# PE P-40:6

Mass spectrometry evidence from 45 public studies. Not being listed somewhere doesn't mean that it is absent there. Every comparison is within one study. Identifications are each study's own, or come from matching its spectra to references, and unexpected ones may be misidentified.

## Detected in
- blood plasma (Homo sapiens)	10 studies
- blood serum (Homo sapiens)	5 studies
- blood plasma (Mus musculus)	3 studies
- retina (Mus musculus)	3 studies
- sciatic nerve (Mus musculus)	3 studies
- Huh-7 Lok cells (Homo sapiens)	2 studies
- subcutaneous adipose tissue (Homo sapiens)	2 studies
- kidney (Mus musculus)	2 studies
- liver (Mus musculus)	2 studies
- eggs (Aedes albopictus)	1 study
- MDA-MB-468 cells (Homo sapiens)	1 study
- SKOV3IP1 cells (Homo sapiens)	1 study
- Huh7 cells (Homo sapiens)	1 study
- GSC 8-11 cells (Homo sapiens)	1 study
- pancreatic cyst fluid (Homo sapiens)	1 study
- skeletal muscle (Homo sapiens)	1 study
- muscle (Homo sapiens)	1 study
- liver (Homo sapiens)	1 study
- BT-549 cells (Homo sapiens)	1 study
- visceral adipose tissue (Homo sapiens)	1 study
- 22Rv1 cells (Homo sapiens)	1 study
- umbilical cord blood plasma (Homo sapiens)	1 study
- cord blood plasma (Homo sapiens)	1 study
- frontal cortex (Homo sapiens)	1 study
- Hep3B cells (Homo sapiens)	1 study
- embryonic fibroblasts (Mus musculus)	1 study
- embryonic stem cells (Mus musculus)	1 study
- induced pluripotent stem cells (Mus musculus)	1 study
- dorsal root ganglion (Mus musculus)	1 study
- skeletal muscle (Mus musculus)	1 study
- entorhinal cortex (Mus musculus)	1 study
- primary visual cortex (Mus musculus)	1 study
- cortical neurons (Mus musculus)	1 study
- blood plasma (Rattus norvegicus)	1 study
- supraspinatus muscle (Rattus norvegicus)	1 study
- distal colon (Rattus norvegicus)	1 study
- colon (Rattus norvegicus)	1 study
- intestinal neoplasm (Rattus norvegicus)	1 study

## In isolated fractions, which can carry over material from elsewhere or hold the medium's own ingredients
- blood plasma, HDL (Homo sapiens)	1 study
- frontal cortex, extracellular vesicles (Homo sapiens)	1 study
- gastrocnemius muscle, mitochondria (Rattus norvegicus)	1 study

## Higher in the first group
- fish oil vs control, in colon of rats: 2.3x (n=3)
- fish oil vs no fish oil, both with AOM, in colon of rats: 2x (n=3)
- fish oil vs no fish oil, without tumor, in distal colon of rats: 1.5x (n=3)
- fish oil vs no fish oil, with tumor, in distal colon of rats: 1.6x (n=3)
- 370 µM homocysteine for 48 h vs 100 µM methionine at 0 h, in human MDA-MB-468 breast cancer cells: 1.7x (n=4)
- db/db diabetic vs db/m control, in sciatic nerve of mice: 2x (n=5)
- 10 days after rotator cuff tear vs before tear, in left supraspinatus muscle of rats: 1.5x (n=5)

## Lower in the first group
- 60 days after rotator cuff tear vs before tear, in left supraspinatus muscle of rats: 2x (n=5)